Proteome of mock-infected mouse bone marrow-derived dendritic cells (rows 1–510 of 2551)

Bone marrow cells from mice were grown for 7–9 days with GM-CSF to produce dendritic cells, then mock-infected as controls for infection with mouse hepatitis virus A59, a betacoronavirus. Whole-cell lysates were digested, labelled with light dimethyl tags, pooled with the infected samples and measured by LC-MS/MS.

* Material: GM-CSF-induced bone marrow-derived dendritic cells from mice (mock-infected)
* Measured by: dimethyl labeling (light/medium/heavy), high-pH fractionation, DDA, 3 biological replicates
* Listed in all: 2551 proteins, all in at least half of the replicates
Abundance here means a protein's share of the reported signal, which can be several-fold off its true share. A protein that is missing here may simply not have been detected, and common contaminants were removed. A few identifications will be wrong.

1. Actb [P60710] — 53000 ppm
2. Vim [P20152] — 43000 ppm
3. Lyz2 [P08905] — 29000 ppm
4. H2bc18/H2bc4/H2bc9/… [Q64525] — 26000 ppm
5. Msn [P26041] — 13000 ppm
6. Hspa5 [P20029] — 12000 ppm
7. Hsp90b1 [P08113] — 12000 ppm
8. Myh9 [Q8VDD5] — 12000 ppm
9. Pdia3 [P27773] — 11000 ppm
10. Atp5f1a [Q03265] — 11000 ppm
11. H4c1 [P62806] — 11000 ppm
12. Pkm [P52480] — 10000 ppm
13. Eno1 [P17182] — 10000 ppm
14. Atp5f1b [P56480] — 10000 ppm
15. Psap [Q61207] — 9300 ppm
16. Hspa8 [P63017] — 9000 ppm
17. Gapdh [P16858] — 8800 ppm
18. H3c2/H3c1 [P84228] — 8600 ppm
19. Eef1a1 [P10126] — 8600 ppm
20. H1-2 [P15864] — 8300 ppm
21. Prdx1 [P35700] — 8000 ppm
22. Ctsd [P18242] — 7700 ppm
23. Lgals3 [P16110] — 7500 ppm
24. Aldoa [P05064] — 7500 ppm
25. Anxa1 [P10107] — 7400 ppm
26. P4hb [P09103] — 7400 ppm
27. Tkt [P40142] — 7300 ppm
28. Slc25a5 [P51881] — 6600 ppm
29. Aldh2 [P47738] — 6400 ppm
30. Ppia [P17742] — 6400 ppm
31. Cfl1 [P18760] — 5500 ppm
32. Anxa2 [P07356] — 5400 ppm
33. Ctsb [P10605] — 5400 ppm
34. Pdia4 [P08003] — 5400 ppm
35. Calr [P14211] — 5400 ppm
36. Pgk1 [P09411] — 5300 ppm
37. Flna [Q8BTM8] — 5200 ppm
38. Lcp1 [Q61233] — 5100 ppm
39. Ctsa [P16675] — 4600 ppm
40. Anxa4 [P97429] — 4100 ppm
41. Hsp90ab1 [P11499] — 4000 ppm
42. Ctsz [Q9WUU7] — 3800 ppm
43. Hspa9 [P38647] — 3700 ppm
44. Fabp5 [Q05816] — 3700 ppm
45. Taldo1 [Q93092] — 3600 ppm
46. Mdh2 [P08249] — 3600 ppm
47. Hspd1 [P63038] — 3600 ppm
48. Ywhaz [P63101] — 3500 ppm
49. Glud1 [P26443] — 3400 ppm
50. Pgam1 [Q9DBJ1] — 3300 ppm
51. Ldha [P06151] — 3200 ppm
52. Ctss [O70370] — 3200 ppm
53. Idh1 [O88844] — 3200 ppm
54. Pfn1 [P62962] — 3200 ppm
55. Anxa5 [P48036] — 3200 ppm
56. H2ac12/H2ac15/Hist1h2af/… [Q8CGP6] — 3100 ppm
57. Iqgap1 [Q9JKF1] — 3100 ppm
58. Esyt1 [Q3U7R1] — 3100 ppm
59. Itgb2 [P11835] — 3000 ppm
60. Cltc [Q68FD5] — 2900 ppm
61. Atp6v1a [P50516] — 2800 ppm
62. Pgd [Q9DCD0] — 2800 ppm
63. Eef2 [P58252] — 2800 ppm
64. Capg [P24452] — 2700 ppm
65. H6pd [Q8CFX1] — 2700 ppm
66. Tmprss13 [Q5U405] — 2600 ppm
67. S100a4 [P07091] — 2600 ppm
68. Plec [Q9QXS1] — 2500 ppm
69. Cotl1 [Q9CQI6] — 2500 ppm
70. Anpep [P97449] — 2500 ppm
71. Oas1a [P11928] — 2500 ppm
72. Tln1 [P26039] — 2400 ppm
73. Tuba1b [P05213] — 2400 ppm
74. Canx [P35564] — 2400 ppm
75. Cap1 [P40124] — 2400 ppm
76. Wdr1 [O88342] — 2400 ppm
77. Pdia6 [Q922R8] — 2300 ppm
78. Lrpap1 [P55302] — 2200 ppm
79. Rpn1 [Q91YQ5] — 2200 ppm
80. Myof [Q69ZN7] — 2200 ppm
81. Cs [Q9CZU6] — 2200 ppm
82. Tpi1 [P17751] — 2200 ppm
83. Aco2 [Q99KI0] — 2200 ppm
84. Atp6v1b2 [P62814] — 2100 ppm
85. Vcp [Q01853] — 2100 ppm
86. Tubb4b/Tubb4a [P68372] — 2100 ppm
87. Hnrnpa2b1 [O88569] — 2000 ppm
88. Eif4a1 [P60843] — 2000 ppm
89. Hexb [P20060] — 2000 ppm
90. Cndp2 [Q9D1A2] — 2000 ppm
91. Atp1a1 [Q8VDN2] — 2000 ppm
92. Ppib [P24369] — 2000 ppm
93. Rab7a [P51150] — 1900 ppm
94. Rpl5 [P47962] — 1800 ppm
95. Anxa6 [P14824] — 1800 ppm
96. Cybb [Q61093] — 1800 ppm
97. Myl6 [Q60605] — 1700 ppm
98. Gusb [P12265] — 1700 ppm
99. Lmna [P48678] — 1700 ppm
100. Vdac2 [Q60930] — 1700 ppm
101. Rrbp1 [Q99PL5] — 1700 ppm
102. Acaa1a/Acaa1b [Q921H8] — 1700 ppm
103. Gpnmb [Q99P91] — 1700 ppm
104. Cox5a [P12787] — 1700 ppm
105. Tmsb4x [P20065] — 1700 ppm
106. Rps3a [P97351] — 1700 ppm
107. Ikbkb [O88351] — 1700 ppm
108. Rab1a [P62821] — 1700 ppm
109. Rnh1 [Q91VI7] — 1700 ppm
110. Rab14 [Q91V41] — 1600 ppm
111. Prdx5 [P99029] — 1600 ppm
112. Slc25a3 [Q8VEM8] — 1600 ppm
113. Nme2 [Q01768] — 1600 ppm
114. Cycs [P62897] — 1500 ppm
115. Dync1h1 [Q9JHU4] — 1500 ppm
116. Atp5pb [Q9CQQ7] — 1500 ppm
117. Got2 [P05202] — 1500 ppm
118. Tagln2 [Q9WVA4] — 1500 ppm
119. Prdx4 [O08807] — 1500 ppm
120. Cox4i1 [P19783] — 1500 ppm
121. Ywhaq [P68254] — 1500 ppm
122. S100a11 [P50543] — 1400 ppm
123. S100a10 [P08207] — 1400 ppm
124. Atp5pd [Q9DCX2] — 1400 ppm
125. Gstm1 [P10649] — 1400 ppm
126. Rpl6 [P47911] — 1400 ppm
127. Sh3bgrl3 [Q91VW3] — 1400 ppm
128. Rpl3 [P27659] — 1400 ppm
129. Itgax [Q9QXH4] — 1400 ppm
130. Gsn [P13020] — 1400 ppm
131. Atp5po [Q9DB20] — 1400 ppm
132. Oxct1 [Q9D0K2] — 1400 ppm
133. Cox5b [P19536] — 1400 ppm
134. Cat [P24270] — 1400 ppm
135. Hmgb1 [P63158] — 1400 ppm
136. Atp5if1 [O35143] — 1300 ppm
137. Myo15a [Q9QZZ4] — 1300 ppm
138. Etfa [Q99LC5] — 1300 ppm
139. Man2b1 [O09159] — 1300 ppm
140. Hadha [Q8BMS1] — 1300 ppm
141. Atp6v1e1 [P50518] — 1300 ppm
142. Akr1a1 [Q9JII6] — 1300 ppm
143. Pygl [Q9ET01] — 1300 ppm
144. Rpl15 [Q9CZM2] — 1300 ppm
145. H1-5 [P43276] — 1300 ppm
146. Cdc42 [P60766] — 1300 ppm
147. Actr3 [Q99JY9] — 1300 ppm
148. Phb1 [P67778] — 1300 ppm
149. Gdi2 [Q61598] — 1300 ppm
150. Acadm [P45952] — 1300 ppm
151. Arpc1b [Q9WV32] — 1300 ppm
152. Gpi [P06745] — 1300 ppm
153. Gnai2 [P08752] — 1200 ppm
154. Hspe1 [Q64433] — 1200 ppm
155. Rps6 [P62754] — 1200 ppm
156. Rpl7a [P12970] — 1200 ppm
157. G6pdx [Q00612] — 1200 ppm
158. Rpl7 [P14148] — 1200 ppm
159. Calm3/Calm2/Calm1/… [P0DP28] — 1200 ppm
160. Mtco2 [P00405] — 1200 ppm
161. Atp5f1c [Q91VR2] — 1200 ppm
162. Rpl8 [P62918] — 1200 ppm
163. Scpep1 [Q920A5] — 1200 ppm
164. Uba1 [Q02053] — 1200 ppm
165. Rpl13 [P47963] — 1200 ppm
166. Rpl4 [Q9D8E6] — 1200 ppm
167. Tpm3 [P21107] — 1200 ppm
168. Cox6c [Q9CPQ1] — 1200 ppm
169. Ywhab [Q9CQV8] — 1100 ppm
170. Bcap31 [Q61335] — 1100 ppm
171. Capzb [P47757] — 1100 ppm
172. Prkcd [P28867] — 1100 ppm
173. H2-D1/H2-L [P01899] — 1100 ppm
174. Immt [Q8CAQ8] — 1100 ppm
175. Cyb5a [P56395] — 1100 ppm
176. Sgpl1 [Q8R0X7] — 1100 ppm
177. Ass1 [P16460] — 1100 ppm
178. Itgam [P05555] — 1100 ppm
179. Lgals1 [P16045] — 1100 ppm
180. Rps2 [P25444] — 1100 ppm
181. Snd1 [Q78PY7] — 1100 ppm
182. Coro1a [O89053] — 1100 ppm
183. Rps4x [P62702] — 1100 ppm
184. Uqcrc2 [Q9DB77] — 1000 ppm
185. Rps8 [P62242] — 1000 ppm
186. Rpl11 [Q9CXW4] — 1000 ppm
187. Rpl14 [Q9CR57] — 1000 ppm
188. Prdx2 [Q61171] — 1000 ppm
189. Cd9 [P40240] — 1000 ppm
190. Tmed10 [Q9D1D4] — 1000 ppm
191. Lrrc59 [Q922Q8] — 1000 ppm
192. Arpc2 [Q9CVB6] — 980 ppm
193. Vat1 [Q62465] — 980 ppm
194. Dld [O08749] — 980 ppm
195. Phb2 [O35129] — 970 ppm
196. Mvp [Q9EQK5] — 970 ppm
197. Rhoa [Q9QUI0] — 960 ppm
198. Hmgb2 [P30681] — 950 ppm
199. Rps19 [Q9CZX8] — 950 ppm
200. Hnrnpa3 [Q8BG05] — 940 ppm
201. Hyou1 [Q9JKR6] — 940 ppm
202. Lamp1 [P11438] — 930 ppm
203. Vdac1 [Q60932] — 930 ppm
204. Chil3 [O35744] — 920 ppm
205. Lsp1 [P19973] — 920 ppm
206. Rpl23a [P62751] — 910 ppm
207. Erp29 [P57759] — 910 ppm
208. Esd [Q9R0P3] — 910 ppm
209. Hsp90aa1 [P07901] — 910 ppm
210. Ezr [P26040] — 900 ppm
211. Fasn [P19096] — 900 ppm
212. Rpl10a [P53026] — 890 ppm
213. Gns [Q8BFR4] — 890 ppm
214. Mdh1 [P14152] — 890 ppm
215. Sdha [Q8K2B3] — 880 ppm
216. Actn4 [P57780] — 880 ppm
217. H1-4 [P43274] — 880 ppm
218. Hnrnpk [P61979] — 860 ppm
219. Lmnb1 [P14733] — 860 ppm
220. Rack1 [P68040] — 860 ppm
221. Ptpn6 [P29351] — 850 ppm
222. Rps18 [P62270] — 850 ppm
223. Prep [Q9QUR6] — 840 ppm
224. Uqcrc1 [Q9CZ13] — 840 ppm
225. Etfb [Q9DCW4] — 840 ppm
226. Cct8 [P42932] — 830 ppm
227. Basp1 [Q91XV3] — 820 ppm
228. Lrp1 [Q91ZX7] — 820 ppm
229. Cct7 [P80313] — 810 ppm
230. Cd74 [P04441] — 810 ppm
231. Rpl30 [P62889] — 800 ppm
232. Eef1g [Q9D8N0] — 800 ppm
233. Hsd17b4 [P51660] — 800 ppm
234. Actn1 [Q7TPR4] — 800 ppm
235. Idh3a [Q9D6R2] — 790 ppm
236. Ddx5 [Q61656] — 790 ppm
237. Rpsa [P14206] — 790 ppm
238. Rps9 [Q6ZWN5] — 780 ppm
239. Actc1/Acta1 [P68033] — 780 ppm
240. Actr2 [P61161] — 770 ppm
241. Rps25 [P62852] — 770 ppm
242. Hadhb [Q99JY0] — 760 ppm
243. Prkcsh [O08795] — 750 ppm
244. Ran/Rasl2-9 [P62827] — 750 ppm
245. Npc2 [Q9Z0J0] — 750 ppm
246. Acadl [P51174] — 750 ppm
247. Hspa4 [Q61316] — 740 ppm
248. Lyz1 [P17897] — 740 ppm
249. Eif5a/Eif5a2 [P63242] — 730 ppm
250. Tufm [Q8BFR5] — 730 ppm
251. Rpl19 [P84099] — 730 ppm
252. Rps13 [P62301] — 730 ppm
253. Rps11 [P62281] — 720 ppm
254. Atp6v0d1 [P51863] — 720 ppm
255. Hk1 [P17710] — 720 ppm
256. Dpysl2 [O08553] — 720 ppm
257. Rab11b [P46638] — 720 ppm
258. Ogdh [Q60597] — 710 ppm
259. Dpp7 [Q9ET22] — 710 ppm
260. Pdhb [Q9D051] — 710 ppm
261. Arhgdia [Q99PT1] — 710 ppm
262. Ganab [Q8BHN3] — 700 ppm
263. Ywhag [P61982] — 700 ppm
264. Coro1c [Q9WUM4] — 700 ppm
265. Capza2 [P47754] — 700 ppm
266. S100a9 [P31725] — 700 ppm
267. Npm1 [Q61937] — 700 ppm
268. Rps3 [P62908] — 690 ppm
269. Atp2a2 [O55143] — 690 ppm
270. Hnrnpu [Q8VEK3] — 690 ppm
271. Dlst [Q9D2G2] — 690 ppm
272. Aldh9a1 [Q9JLJ2] — 690 ppm
273. Rac1 [P63001] — 680 ppm
274. Pfkp [Q9WUA3] — 680 ppm
275. Rpl13a [P19253] — 680 ppm
276. Ywhae [P62259] — 670 ppm
277. Rpl18 [P35980] — 670 ppm
278. Snx2 [Q9CWK8] — 660 ppm
279. Atp6v0a1 [Q9Z1G4] — 660 ppm
280. Clic1 [Q9Z1Q5] — 660 ppm
281. Acly [Q91V92] — 660 ppm
282. Ncl [P09405] — 650 ppm
283. Uggt1 [Q6P5E4] — 650 ppm
284. Cox6b1 [P56391] — 650 ppm
285. Anxa3 [O35639] — 640 ppm
286. Sod2 [P09671] — 640 ppm
287. Stom [P54116] — 640 ppm
288. Cct3 [P80318] — 640 ppm
289. Ctsc [P97821] — 630 ppm
290. Pdha1 [P35486] — 620 ppm
291. Snx5 [Q9D8U8] — 620 ppm
292. Lrpprc [Q6PB66] — 620 ppm
293. Idh2 [P54071] — 620 ppm
294. Cyb5r3 [Q9DCN2] — 620 ppm
295. Tgm2 [P21981] — 610 ppm
296. Rab6a/Rab6b [P35279] — 610 ppm
297. Pld4 [Q8BG07] — 610 ppm
298. Sod1 [P08228] — 610 ppm
299. Rpl26 [P61255] — 600 ppm
300. Atp5pf [P97450] — 600 ppm
301. Ivd [Q9JHI5] — 600 ppm
302. Atp6v1c1 [Q9Z1G3] — 600 ppm
303. Cct4 [P80315] — 600 ppm
304. Rpl28 [P41105] — 600 ppm
305. Sfpq [Q8VIJ6] — 600 ppm
306. Vta1 [Q9CR26] — 600 ppm
307. Hsd17b12 [O70503] — 590 ppm
308. Pnp [P23492] — 590 ppm
309. Cct2 [P80314] — 580 ppm
310. Atp5f1d [Q9D3D9] — 580 ppm
311. Rplp0 [P14869] — 580 ppm
312. Rpl29 [P47915] — 570 ppm
313. Ddost [O54734] — 570 ppm
314. Copa [Q8CIE6] — 570 ppm
315. Acox3 [Q9EPL9] — 570 ppm
316. Rplp2 [P99027] — 560 ppm
317. Slc25a24 [Q8BMD8] — 560 ppm
318. Rps14 [P62264] — 560 ppm
319. Arpc4 [P59999] — 560 ppm
320. Reep5 [Q60870] — 550 ppm
321. Ctsh [P49935] — 550 ppm
322. Rab5c [P35278] — 540 ppm
323. Arf1/Arf3 [P84078] — 540 ppm
324. Rps23 [P62267] — 540 ppm
325. Lta4h [P24527] — 540 ppm
326. Rap1b [Q99JI6] — 540 ppm
327. Tpm4 [Q6IRU2] — 540 ppm
328. Rpl12 [P35979] — 540 ppm
329. Slc25a1 [Q8JZU2] — 530 ppm
330. Cd63 [P41731] — 530 ppm
331. Ctsl [P06797] — 530 ppm
332. Mtatp8 [P03930] — 530 ppm
333. Fh [P97807] — 530 ppm
334. Acaa2 [Q8BWT1] — 520 ppm
335. Psme2 [P97372] — 520 ppm
336. Creg1 [O88668] — 520 ppm
337. Aifm1 [Q9Z0X1] — 520 ppm
338. Tpt1 [P63028] — 520 ppm
339. Txn [P10639] — 520 ppm
340. Nampt [Q99KQ4] — 520 ppm
341. Cct6a [P80317] — 510 ppm
342. Stt3a [P46978] — 510 ppm
343. Scp2 [P32020] — 500 ppm
344. Rpl17 [Q9CPR4] — 500 ppm
345. Rpl31 [P62900] — 500 ppm
346. Suclg1 [Q9WUM5] — 500 ppm
347. Samhd1 [Q60710] — 500 ppm
348. Rpl27 [P61358] — 500 ppm
349. H2-Ab1 [P14483] — 490 ppm
350. Lamp2 [P17047] — 490 ppm
351. Tmsb10 [Q6ZWY8] — 490 ppm
352. Dhrs1 [Q99L04] — 490 ppm
353. Atp6v1h [Q8BVE3] — 490 ppm
354. Rpl24 [Q8BP67] — 490 ppm
355. Pgam2 [O70250] — 490 ppm
356. Eef1d [P57776] — 490 ppm
357. Arpc5 [Q9CPW4] — 480 ppm
358. Macroh2a1 [Q9QZQ8] — 480 ppm
359. Naaa [Q9D7V9] — 480 ppm
360. Rps20 [P60867] — 480 ppm
361. Sec23b [Q9D662] — 480 ppm
362. Psme1 [P97371] — 480 ppm
363. Gpd2 [Q64521] — 480 ppm
364. Rpl35 [Q6ZWV7] — 470 ppm
365. Slc25a4 [P48962] — 470 ppm
366. Sdhb [Q9CQA3] — 460 ppm
367. Pld3 [O35405] — 460 ppm
368. Psma1 [Q9R1P4] — 460 ppm
369. Coro1b [Q9WUM3] — 460 ppm
370. Rps17 [P63276] — 460 ppm
371. Gnb2/Gnb4 [P62880] — 460 ppm
372. Ptprc [P06800] — 460 ppm
373. Atp5f1e [P56382] — 450 ppm
374. H2az2/H2az1 [Q3THW5] — 450 ppm
375. Psma7 [Q9Z2U0] — 450 ppm
376. Gla [P51569] — 450 ppm
377. Ywhah [P68510] — 450 ppm
378. Clta [O08585] — 450 ppm
379. Dlat [Q8BMF4] — 440 ppm
380. Ssr4 [Q62186] — 440 ppm
381. Acat1 [Q8QZT1] — 440 ppm
382. Sdf2l1 [Q9ESP1] — 440 ppm
383. Atp6v0d2 [Q80SY3] — 440 ppm
384. Ehd4 [Q9EQP2] — 440 ppm
385. Atic [Q9CWJ9] — 440 ppm
386. Tcp1 [P11983] — 440 ppm
387. H2ac20/Hist2h2aa1 [Q64523] — 440 ppm
388. B2m [P01887] — 430 ppm
389. Lgals3bp [Q07797] — 430 ppm
390. Rab8a [P55258] — 430 ppm
391. Nucb1 [Q02819] — 430 ppm
392. Eif3a [P23116] — 430 ppm
393. Kpnb1 [P70168] — 430 ppm
394. Hsd17b11 [Q9EQ06] — 430 ppm
395. Naga [Q9QWR8] — 430 ppm
396. Rpl18a [P62717] — 430 ppm
397. Arpc3 [Q9JM76] — 430 ppm
398. Plgrkt [Q9D3P8] — 430 ppm
399. Rab8b [P61028] — 430 ppm
400. Hexa [P29416] — 420 ppm
401. Ckap4 [Q8BMK4] — 420 ppm
402. Rps5 [P97461] — 420 ppm
403. Pcbp1 [P60335] — 420 ppm
404. Aldh1b1 [Q9CZS1] — 420 ppm
405. Pabpc1 [P29341] — 410 ppm
406. Mrc1 [Q61830] — 410 ppm
407. Vapa [Q9WV55] — 410 ppm
408. Lipa [Q9Z0M5] — 410 ppm
409. Rps7 [P62082] — 410 ppm
410. H1-3 [P43277] — 410 ppm
411. Oat [P29758] — 410 ppm
412. Tubb5 [P99024] — 410 ppm
413. Mfge8 [P21956] — 410 ppm
414. Ppt1 [O88531] — 400 ppm
415. Ak2 [Q9WTP6] — 400 ppm
416. Rab2a [P53994] — 400 ppm
417. Rpl27a [P14115] — 400 ppm
418. Gsto1 [O09131] — 390 ppm
419. Vps35 [Q9EQH3] — 390 ppm
420. Myl12b/Myl9 [Q3THE2] — 390 ppm
421. Rpl10/Rpl10l [Q6ZWV3] — 390 ppm
422. Ap2b1 [Q9DBG3] — 390 ppm
423. Prdx3 [P20108] — 390 ppm
424. Echs1 [Q8BH95] — 380 ppm
425. Snx3 [O70492] — 380 ppm
426. Rpl23 [P62830] — 380 ppm
427. Pa2g4 [P50580] — 380 ppm
428. Arl8b [Q9CQW2] — 380 ppm
429. Hnrnpc [Q9Z204] — 380 ppm
430. Myo1f [P70248] — 380 ppm
431. Pon3 [Q62087] — 380 ppm
432. Nmes1 [Q810Q5] — 370 ppm
433. H1-0 [P10922] — 370 ppm
434. Vwa5a [Q99KC8] — 370 ppm
435. Prdx6 [O08709] — 370 ppm
436. Gvin1 [Q80SU7] — 370 ppm
437. Aldoc [P05063] — 360 ppm
438. Sec61a1/Sec61a2 [P61620] — 360 ppm
439. Cct5 [P80316] — 360 ppm
440. Diaph1 [O08808] — 360 ppm
441. Niban2 [Q8R1F1] — 360 ppm
442. Por [P37040] — 360 ppm
443. S100a6 [P14069] — 360 ppm
444. Hnrnpl [Q8R081] — 360 ppm
445. Soat1 [Q61263] — 360 ppm
446. Rpl21 [O09167] — 360 ppm
447. Lasp1 [Q61792] — 350 ppm
448. Tapbp [Q9R233] — 350 ppm
449. Akr1b1 [P45376] — 350 ppm
450. Rpl34 [Q9D1R9] — 350 ppm
451. Atp5me [Q06185] — 350 ppm
452. Pcnp [Q6P8I4] — 350 ppm
453. Slc3a2 [P10852] — 350 ppm
454. Gls [D3Z7P3] — 340 ppm
455. Blvrb [Q923D2] — 340 ppm
456. Nono [Q99K48] — 340 ppm
457. Arl6ip5 [Q8R5J9] — 340 ppm
458. Hmox2 [O70252] — 340 ppm
459. Hnrnpab [Q99020] — 340 ppm
460. Lap3 [Q9CPY7] — 340 ppm
461. Sucla2 [Q9Z2I9] — 340 ppm
462. Gda [Q9R111] — 340 ppm
463. Acads [Q07417] — 340 ppm
464. Bcat2 [O35855] — 330 ppm
465. Blvra [Q9CY64] — 330 ppm
466. Uap1l1 [Q3TW96] — 330 ppm
467. Acsl1 [P41216] — 330 ppm
468. Lman1 [Q9D0F3] — 330 ppm
469. Psma2 [P49722] — 330 ppm
470. Rab1b [Q9D1G1] — 330 ppm
471. Esyt2 [Q3TZZ7] — 330 ppm
472. Asah1 [Q9WV54] — 330 ppm
473. Atp1b3 [P97370] — 330 ppm
474. Psma5 [Q9Z2U1] — 330 ppm
475. Sfxn3 [Q91V61] — 330 ppm
476. Strap [Q9Z1Z2] — 330 ppm
477. Rps12 [P63323] — 320 ppm
478. Rpl32 [P62911] — 320 ppm
479. Vdac3 [Q60931] — 320 ppm
480. Clec10a [P49300] — 320 ppm
481. Spcs2 [Q9CYN2] — 320 ppm
482. Psma3 [O70435] — 320 ppm
483. Hnrnpf [Q9Z2X1] — 320 ppm
484. Hmgcl [P38060] — 320 ppm
485. Phgdh [Q61753] — 310 ppm
486. Borcs6 [Q9D6W8] — 310 ppm
487. Copb2 [O55029] — 310 ppm
488. Nsf [P46460] — 310 ppm
489. Rpl9 [P51410] — 310 ppm
490. Ephx1 [Q9D379] — 310 ppm
491. Atp6v1d [P57746] — 310 ppm
492. Eif1ax/Eif1a [Q8BMJ3] — 310 ppm
493. Got1 [P05201] — 310 ppm
494. Fermt3 [Q8K1B8] — 300 ppm
495. Ugt1a7 [Q6ZQM8] — 300 ppm
496. Septin7 [O55131] — 300 ppm
497. Nceh1 [Q8BLF1] — 300 ppm
498. Rpl35a [O55142] — 300 ppm
499. Hnrnpd [Q60668] — 300 ppm
500. Rps16 [P14131] — 300 ppm
501. Ptpn1 [P35821] — 300 ppm
502. Dnm2 [P39054] — 300 ppm
503. Pdcd6ip [Q9WU78] — 300 ppm
504. Rpl22 [P67984] — 300 ppm
505. Rps29 [P62274] — 300 ppm
506. Srp68 [Q8BMA6] — 300 ppm
507. Rps15a [P62245] — 290 ppm
508. Mmp12 [P34960] — 290 ppm
509. Pitpna [P53810] — 290 ppm
510. Ndufs1 [Q91VD9] — 290 ppm

Lysosomal proteins are prominent among the most abundant proteins, including lysozyme C-2, cathepsins D, B, Z and A, and prosaposin, as expected for phagocytic myeloid cells. GM-CSF bone marrow cultures are not pure dendritic cells and also contain macrophage-like cells.